## Chlorocebus sabaeus FUS (FUS RNA binding protein) [A0A0D9R082]

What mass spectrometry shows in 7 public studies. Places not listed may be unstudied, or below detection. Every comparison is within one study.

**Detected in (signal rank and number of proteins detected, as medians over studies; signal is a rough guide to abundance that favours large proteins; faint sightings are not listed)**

COS-7 cells | #350 of 7900 (1 study)
Vero E6 cells (Chlorocebus sabaeus with Severe acute respiratory syndrome coronavirus 2) | #490 of 2900 (6 studies, 260 to 2200)
Vero E6 cells | #2400 of 6100 (1 study)